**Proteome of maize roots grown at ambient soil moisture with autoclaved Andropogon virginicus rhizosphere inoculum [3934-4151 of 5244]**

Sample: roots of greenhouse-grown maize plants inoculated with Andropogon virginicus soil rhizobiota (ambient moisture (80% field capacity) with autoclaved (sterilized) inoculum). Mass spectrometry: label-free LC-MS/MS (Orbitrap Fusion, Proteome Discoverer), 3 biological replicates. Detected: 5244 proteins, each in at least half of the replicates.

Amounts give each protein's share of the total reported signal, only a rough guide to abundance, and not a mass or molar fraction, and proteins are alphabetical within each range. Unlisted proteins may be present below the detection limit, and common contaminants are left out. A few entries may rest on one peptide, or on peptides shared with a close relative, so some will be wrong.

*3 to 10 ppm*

| id | protein |
| --- | --- |
| A0A317Y5H5 | submitted name: Uncharacterized protein |
| A0A317YCR8 | submitted name: Sucrose transport protein SUT1 |
| A0A3L6DBF1 | submitted name: Putative RNA-binding protein ARP1 |
| A0A3L6DBM2 | submitted name: Putative nucleolar protein 5-2 |
| A0A3L6DCS2 | submitted name: Protein IQ-DOMAIN 1 |
| A0A3L6DMV2 | submitted name: Protein ABCI7, chloroplastic |
| A0A3L6FCH8 | submitted name: Protein BUD31 1 |
| A0A3L6FHF3 | submitted name: Protein MITOFERRINLIKE 1, chloroplastic |
| A0A3L6FMJ1 | submitted name: Syntaxin-32 |
| ACT7_4 | submitted name: Actin-7 |
| AMC1_2 | submitted name: Metacaspase-1 |
| ANN5_0 | Annexin |
| At5g64460_2 | submitted name: Phosphoglycerate mutase-like protein 1 |
| B4FKJ1 | LRRNT_2 domain-containing protein |
| B4FLU0 | V-SNARE domain-containing protein |
| B4FPC0 | Cleft lip and palate transmembrane protein 1 |
| B4FW42 | Uncharacterized protein |
| B4FZP8 | (+)-neomenthol dehydrogenase |
| B4G1E1 | Actin-1 |
| B6SNR2 | Uncharacterized protein |
| B6SQI8 | Translation machinery-associated protein 22 |
| B6T3F0 | submitted name: DC2 protein |
| B6T5R2 | Mitochondrial fission 1 protein |
| B6T6N9 | submitted name: CREG1 protein |
| B6T7E3 | submitted name: Long-chain-fatty-acid-CoA ligase-like protein |
| B6T9T0 | submitted name: O-methyltransferase ZRP4 |
| B6TCV9 | submitted name: LanC-like protein 2 |
| B6TGB5 | submitted name: Phosphopantothenate--cysteine ligase |
| B6TGI8 | Signal recognition particle 9 kDa protein |
| B6TM50 | submitted name: PDIL5-1-Zea mays protein disulfide isomerase |
| B6TNV9 | CYSTM domain-containing protein |
| B6TTU1 | submitted name: Late embryogenesis abundant protein |
| B6TWF2 | submitted name: Charged multivesicular body protein 2a |
| B6TWK4 | Uncharacterized protein |
| B6U005 | Uncharacterized protein |
| B6U0H2 | Probable 6-phosphogluconolactonase |
| B6U548 | submitted name: 4F5 protein family protein |
| B6U9X1 | Cytidine deaminase |
| B8A0X9 | ADP/ATP translocase |
| C0HHA0 | GGACT domain-containing protein |
| C0P995 | Protein kinase domain-containing protein |
| C0PI51 | Uncharacterized protein |
| Cbwd1 | submitted name: COBW domain-containing protein 1 |
| CHIA_2 | submitted name: Acidic endochitinase |
| Cht6 | Chitinase |
| CYP71Z18 | Zealexin A1 synthase |
| CYP81E8_1 | submitted name: Cytochrome P450 81E8 |
| D5FGP0 | submitted name: SnRK2.5 |
| DHNAT1_0 | submitted name: 1,4-dihydroxy-2-naphthoyl-CoA thioesterase 1 |
| DSP8_0 | submitted name: Putative dual specificity protein phosphatase DSP8 |
| FES1_0 | submitted name: Hsp70 nucleotide exchange factor FES1 |
| FKBP42 | Peptidylprolyl isomerase |
| FUBP1_1 | submitted name: Far upstream element-binding protein 1 |
| GGR_1 | submitted name: Heterodimeric geranylgeranyl pyrophosphate synthase small subunit, chloroplastic |
| GNAT27 | submitted name: Acyl-CoA N-acyltransferase (NAT) superfamily protein |
| gsh2 | Glutathione synthetase |
| HD3A_2 | submitted name: Protein HEADING DATE 3A |
| HDA108 | Histone deacetylase |
| HRPN | Peroxidase |
| HXK3_0 | Phosphotransferase |
| kynB_0 | submitted name: Kynurenine formamidase |
| LACS9_1 | submitted name: Long chain acyl-CoA synthetase 9, chloroplastic |
| LOC100191302 | submitted name: Grave disease carrier protein |
| LOC100191392 | submitted name: Exocyst complex component EXO84B |
| LOC100191828 | CBS domain-containing protein |
| LOC100191930 | submitted name: Tetratricopeptide repeat (TPR)-like superfamily protein |
| LOC100192561 | submitted name: Pathogenesis-related thaumatin superfamily protein |
| LOC100193342 | Transmembrane 9 superfamily member |
| LOC100193357 | submitted name: Replication factor C subunit 3 |
| LOC100193836 | submitted name: Calcium ion binding protein |
| LOC100193964 | submitted name: KH domain-containing protein |
| LOC100194103 | submitted name: Protein WEAK CHLOROPLAST MOVEMENT UNDER BLUE LIGHT 1 |
| LOC100194337 | Uncharacterized protein |
| LOC100194368 | 60S ribosomal export protein NMD3 |
| LOC100216575 | submitted name: Rhodanese-like/PpiC domain-containing protein 12 chloroplastic |
| LOC100216955 | submitted name: NDR1/HIN1-like 1 |
| LOC100272442 | submitted name: Arginine/serine-rich splicing factor RSZ28V |
| LOC100272533 | submitted name: FAD/NAD(P)-binding oxidoreductase family protein |
| LOC100272929 | submitted name: GLABROUS1 enhancer-binding protein-like |
| LOC100272944 | submitted name: Nucleobase-ascorbate transporter 6 |
| LOC100273072 | submitted name: Nucleoid-associated protein chloroplastic |
| LOC100273658 | Tubulin beta chain |
| LOC100274456 | submitted name: HIPL1 protein |
| LOC100276062 | submitted name: DUF1682 family protein |
| LOC100276616 | submitted name: Optic atrophy 3 protein (OPA3) |
| LOC100277111 | submitted name: Pentatricopeptide repeat-containing protein mitochondrial |
| LOC100279316 | submitted name: SNF4 |
| LOC100279987 | submitted name: Cleavage and polyadenylation specificity factor subunit 3-I |
| LOC100280100 | submitted name: 4-coumarate--CoA ligase-like 7 |
| LOC100280213 | submitted name: TLD-domain containing nucleolar protein |
| LOC100280469 | submitted name: Embryonic protein DC-8 |
| LOC100280613 | submitted name: Nitrate-induced NOI protein |
| LOC100280985 | submitted name: Phosphoprotein phosphatase inhibitors |
| LOC100281371 | submitted name: Transmembrane emp24 domain-containing protein 3 |
| LOC100281742 | Arginyl-tRNA synthetase |
| LOC100281966 | Expp1 protein |
| LOC100282123 | CUE domain-containing protein |
| LOC100282296 | submitted name: PDIL5-3-Zea mays protein disulfide isomerase |
| LOC100283298 | Calcium load-activated calcium channel |
| LOC100283462 | submitted name: Putative sarcosine oxidase |
| LOC100283593 | submitted name: Mov34/MPN/PAD-1 family protein |
| LOC100283795 | submitted name: PYM protein |
| LOC100283859 | submitted name: Monothiol glutaredoxin-S14 chloroplastic |
| LOC100283985 | SGNH_hydro domain-containing protein |
| LOC100284101 | submitted name: RNA-binding protein-like |
| LOC100284213 | Gamma-glutamylcyclotransferase |
| LOC100284712 | Golgi SNAP receptor complex member 1 |
| LOC100285322 | AP complex subunit sigma |
| LOC100286322 | submitted name: Protein translation factor SUI1 |
| LOC100381705 | submitted name: UDP-glycosyltransferase 88A1 |
| LOC100382491 | Carbonic anhydrase |
| LOC100383105 | submitted name: 17.6 kDa class II heat shock protein |
| LOC100383118 | Peptidylprolyl isomerase |
| LOC100383460 | submitted name: Aladin |
| LOC100384475 | submitted name: Cryptochrome-1 |
| LOC100384804 | Serine/threonine-protein phosphatase |
| LOC100501436 | Polygalacturonase |
| LOC103625718 | Component of oligomeric Golgi complex 2 |
| LOC103625732 | LEA_2 domain-containing protein |
| LOC103628856 | Exocyst complex component Sec6 |
| LOC103630156 | Carboxypeptidase |
| LOC103632817 | Copper transporter |
| LOC103635898 | Histidine--tRNA ligase |
| LOC103639045 | submitted name: PLC-like phosphodiesterases superfamily protein |
| LOC103643760 | submitted name: Tetratricopeptide repeat (TPR)-like superfamily protein |
| LOC103649017 | Cytochrome b-c1 complex subunit 7 |
| LOC103649949 | submitted name: Protein TRIGALACTOSYLDIACYLGLYCEROL 4 chloroplastic |
| LOC103653473 | submitted name: Polypyrimidine tract-binding protein homolog 1 |
| LOC107275240 | submitted name: Membrane steroid-binding protein 1 |
| LOC606466 | Pyruvate kinase |
| MST1 | submitted name: Monosaccharide transport protein 1 |
| NPSN13_0 | submitted name: Putative plant SNARE 13 |
| Os03g0283600_2 | submitted name: Cardiolipin synthase (CMP-forming), mitochondrial |
| Os05g0539400 | Beta-galactosidase |
| Os07g0281000 | submitted name: Zinc finger CCCH domain-containing protein 49 |
| Os07g0607800 | submitted name: Acidic leucine-rich nuclear phosphoprotein 32-related protein 1 |
| Os08g0189400_1 | Germin-like protein |
| Os08g0191100_4 | Aconitate hydratase |
| PDS1_5 | 15-cis-phytoene desaturase, chloroplastic/chromoplastic |
| PER42_0 | Peroxidase |
| pgk2 | submitted name: 2-phosphoglycerate kinase |
| PMAT2_0 | submitted name: Phenolic glucoside malonyltransferase 2 |
| PYL8_0 | submitted name: Abscisic acid receptor PYL8 |
| rccR | submitted name: Red chlorophyll catabolite reductase |
| RH40_2 | submitted name: DEAD-box ATP-dependent RNA helicase 40 |
| rhiE_1 | Rhamnogalacturonan endolyase |
| rpsE | submitted name: 30S ribosomal protein S5 |
| Sb03g046810_1 | Peroxidase |
| SCAMP3_1 | Secretory carrier-associated membrane protein |
| SGT1 | Protein SGT1 homolog |
| SPS5 | UDP-glucose-fructose-phosphate glucosyltransferase |
| TIM13 | Mitochondrial import inner membrane translocase subunit |
| TUBG1 | Tubulin gamma-1 chain |
| VPS26A_0 | submitted name: Vacuolar protein sorting-associated protein 26A |
| ZEAMMB73_Zm00001d002715 | submitted name: BEACH domain-containing protein C2 |
| ZEAMMB73_Zm00001d005453 | submitted name: Heteroglycan glucosidase 1 |
| ZEAMMB73_Zm00001d006270 | submitted name: Enoyl-CoA hydratase 2 peroxisomal |
| ZEAMMB73_Zm00001d007075 | submitted name: Protein transport protein SEC31 homolog B |
| ZEAMMB73_Zm00001d007096 | submitted name: Ubiquitin carboxyl-terminal hydrolase |
| ZEAMMB73_Zm00001d007195 | Non-reducing end alpha-L-arabinofuranosidase |
| ZEAMMB73_Zm00001d008185 | submitted name: Peptidase family M48 family protein |
| ZEAMMB73_Zm00001d009022 | submitted name: NmrA-like negative transcriptional regulator family protein |
| ZEAMMB73_Zm00001d009359 | submitted name: Ubiquitin fusion degradation UFD1 family protein |
| ZEAMMB73_Zm00001d009849 | submitted name: NifU-like protein 4 mitochondrial |
| ZEAMMB73_Zm00001d010649 | submitted name: Putative calcium-binding protein CML20 |
| ZEAMMB73_Zm00001d011792 | submitted name: UDP-D-apiose/UDP-D-xylose synthase 2 |
| ZEAMMB73_Zm00001d013417 | submitted name: Exportin-2 |
| ZEAMMB73_Zm00001d014246 | submitted name: NagB/RpiA/CoA transferase-like superfamily protein |
| ZEAMMB73_Zm00001d015495 | submitted name: Protein RRC1 |
| ZEAMMB73_Zm00001d015856 | Citrate synthase |
| ZEAMMB73_Zm00001d016797 | Transmembrane 9 superfamily member |
| ZEAMMB73_Zm00001d020006 | submitted name: Pyrophosphate--fructose 6-phosphate 1-phosphotransferase subunit alpha 2 |
| ZEAMMB73_Zm00001d021469 | Glutathione transferase |
| ZEAMMB73_Zm00001d025099 | submitted name: FPF1-like protein 1 |
| ZEAMMB73_Zm00001d026671 | submitted name: Cox19-like CHCH family protein |
| ZEAMMB73_Zm00001d027701 | submitted name: Appr-1-p processing enzyme family protein |
| ZEAMMB73_Zm00001d029196 | submitted name: Beta-adaptin-like protein C |
| ZEAMMB73_Zm00001d030860 | submitted name: CSC1-like protein HYP1 |
| ZEAMMB73_Zm00001d031689 | submitted name: PTI1-like tyrosine-protein kinase 3 |
| ZEAMMB73_Zm00001d036112 | Leucine carboxyl methyltransferase 1 homolog |
| ZEAMMB73_Zm00001d036195 | Trafficking protein particle complex subunit |
| ZEAMMB73_Zm00001d036420 | Uncharacterized protein |
| ZEAMMB73_Zm00001d037489 | submitted name: 60S ribosomal protein L23a-1 |
| ZEAMMB73_Zm00001d040279 | submitted name: Topless-related1 |
| ZEAMMB73_Zm00001d042335 | submitted name: Mannosyl-oligosaccharide glucosidase GCS1 |
| ZEAMMB73_Zm00001d042416 | submitted name: DEAD box RNA helicase1 |
| ZEAMMB73_Zm00001d043075 | submitted name: Leucine-rich repeat protein kinase family protein |
| ZEAMMB73_Zm00001d043912 | submitted name: Adenine nucleotide alpha hydrolase-like superfamily protein |
| ZEAMMB73_Zm00001d045491 | submitted name: SPX domain-containing membrane protein |
| ZEAMMB73_Zm00001d047020 | submitted name: ADP-ribosylation factor GTPase-activating protein AGD10 |
| ZEAMMB73_Zm00001d047455 | submitted name: Alpha-N-acetylglucosaminidase |
| ZEAMMB73_Zm00001d048095 | submitted name: DExH-box ATP-dependent RNA helicase DExH14 |
| ZEAMMB73_Zm00001d048428 | submitted name: XS domain containing protein expressed |
| ZEAMMB73_Zm00001d049479 | submitted name: Regulator of Vps4 activity in the MVB pathway protein |
| ZEAMMB73_Zm00001d049858 | Mitochondrial import inner membrane translocase subunit |
| ZEAMMB73_Zm00001d050637 | submitted name: SAM domain family protein |
| ZEAMMB73_Zm00001d051753 | Methionyl-tRNA synthetase |
| ZEAMMB73_Zm00001d052801 | submitted name: Copper-transporting ATPase PAA1 chloroplastic |
| ZEAMMB73_Zm00001d052809 | submitted name: Heat shock protein 90-5 chloroplastic |
| ZEAMMB73_Zm00001d053375 | U1 small nuclear ribonucleoprotein C |
| Zm00014a_000145 | RRM domain-containing protein |
| Zm00014a_003823 | submitted name: UPF0664 stress-induced protein C29B12.11c |
| Zm00014a_008981 | submitted name: Beta-catenin-like protein 1 |
| Zm00014a_015888 | GBF-interacting protein 1 N-terminal domain-containing protein |
| Zm00014a_017918 | EMB514 |
| Zm00014a_020616 | Cytokinin riboside 5'-monophosphate phosphoribohydrolase |
| Zm00014a_025086 | 2Fe-2S ferredoxin-type domain-containing protein |
| Zm00014a_027644 | Protein disulfide-isomerase |
| Zm00014a_028198 | submitted name: 60S acidic ribosomal protein P2A |
| Zm00014a_028399 | COP9 signalosome complex subunit 8 |
| Zm00014a_031678 | DUF1421 domain-containing protein |
| Zm00014a_031979 | Peptidase A1 domain-containing protein |
| Zm00014a_033154 | Uncharacterized protein |
| Zm00014a_035270 | BSD domain-containing protein |
| Zm00014a_038776 | submitted name: Protein RETICULATA, chloroplastic |
| Zm00014a_040808 | submitted name: TBC1 domain family member 8B |
| Zm00014a_043578 | Prolyl-tRNA synthetase |
| Zm00014a_044221 | submitted name: Hydroxycinnamoyltransferase 1 |